Proteins co-purifying with FLAG-tagged MLH1 from etoposide-treated human MDA-MB-231 cells

MLH1 is a core mismatch repair protein that pairs with PMS2 to form the MutLα endonuclease, which acts after MutS complexes recognize mispaired bases. FLAG-tagged MLH1 was expressed in MDA-MB-231 breast cancer cells treated with etoposide, a topoisomerase II poison that causes double-strand breaks, and captured with anti-FLAG beads. The pull-downs were compared with control anti-FLAG pull-downs from treated cells without a tagged bait.

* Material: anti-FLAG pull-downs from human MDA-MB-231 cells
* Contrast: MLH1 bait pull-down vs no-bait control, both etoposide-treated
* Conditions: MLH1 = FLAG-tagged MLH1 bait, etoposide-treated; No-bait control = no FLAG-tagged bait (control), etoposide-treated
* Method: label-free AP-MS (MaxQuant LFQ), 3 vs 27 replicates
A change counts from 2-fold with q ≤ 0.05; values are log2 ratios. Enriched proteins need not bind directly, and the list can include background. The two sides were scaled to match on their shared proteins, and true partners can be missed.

Of 548 proteins tested, 1 was enriched.

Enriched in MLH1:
symbol,description,log2 ratio,same direction in
MLH1,DNA mismatch repair protein Mlh1,+14.0,3/3

The bait itself stands out; its usual partner PMS2 does not appear among the enriched proteins.